== dppA2 (Di/tripeptide-binding protein 2), Pseudomonas aeruginosa ==

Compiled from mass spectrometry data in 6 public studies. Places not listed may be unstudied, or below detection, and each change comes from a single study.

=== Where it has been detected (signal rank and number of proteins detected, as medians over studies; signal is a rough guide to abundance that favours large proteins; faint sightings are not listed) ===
* pellicle biofilm | #99 of 1800 (1 study)
* cultured cells | #1300 of 2600 (5 studies, 940 to 1900)

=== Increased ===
* Pseudomonas aeruginosa PA14 liquid cultures; 10 h vs 1 h of growth: 2-fold (n=4)

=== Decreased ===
* Pseudomonas aeruginosa PA14 cells grown in metal-replete chemically defined medium; 10 µM calprotectin vs untreated: 2.1-fold (n=5)
* Pseudomonas aeruginosa UCBPP-PA14 cells in MOPS minimal medium; nutrient-replete growth vs 48 h nitrogen starvation: 5.2-fold (n=4)